**Sus scrofa DPP7 (Dipeptidyl peptidase 7) [A0A286ZJD8]**

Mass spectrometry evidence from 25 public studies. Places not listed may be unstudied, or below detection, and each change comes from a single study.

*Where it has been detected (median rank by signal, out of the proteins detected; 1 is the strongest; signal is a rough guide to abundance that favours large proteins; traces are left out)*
- sperm — no. 370 of 1700 (1 study)
- pituitary gland — no. 800 of 6400 (1 study)
- sperm — no. 430 of 1500 (2 studies, 300 to 560)
- kidney — no. 690 of 3300 (1 study)
- vocal fold — no. 560 of 1600 (1 study)
- oocytes — no. 600 of 1700 (1 study)
- cerebrospinal fluid — no. 400 of 740 (1 study)
- blood plasma — no. 590 of 1000 (1 study)
- artery — no. 860 of 2100 (1 study)
- pancreatic ductal organoids — no. 1700 of 8300 (1 study)
- endometrium — no. 1400 of 5100 (1 study)
- lung — no. 1500 of 6100 (1 study)
- liver — no. 1500 of 5600 (1 study)
- lung lower lobe — no. 1200 of 3200 (1 study)
- proximal colon — no. 1400 of 3500 (1 study)
- lung upper lobe — no. 1400 of 2900 (1 study)
- fermented sausage (Sus scrofa with Lactococcus lactis) — no. 1100 of 1900 (1 study)
- anterior pituitary cells — no. 2200 of 6400 (1 study)
- distal colon — no. 1600 of 3200 (1 study)
- lung — no. 2000 of 4600 (1 study)
- stomach pylorus — no. 1800 of 3000 (1 study)
- heart left ventricle — no. 2000 of 3500 (1 study)
- duodenum — no. 2100 of 3500 (1 study)
- granulosa cells — no. 2100 of 3100 (1 study)
- pancreas — no. 3500 of 6500 (2 studies, 3400 to 3500)
- caudate nucleus — no. 3100 of 5100 (1 study)
- cerebral cortex — no. 3000 of 4600 (1 study)
- longissimus dorsi muscle — no. 3300 of 5100 (1 study)

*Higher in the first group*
- skeletal muscle (tibialis cranialis) of 3.5-month-old pigs | Duchenne muscular dystrophy model (DMD exon 52 deletion) vs wild type | 2.8x (n=3)

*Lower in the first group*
- longissimus dorsi muscle of small-body Lijiang pigs | 6 months vs 0 months old, small-body Lijiang pigs | 1.9x (n=3)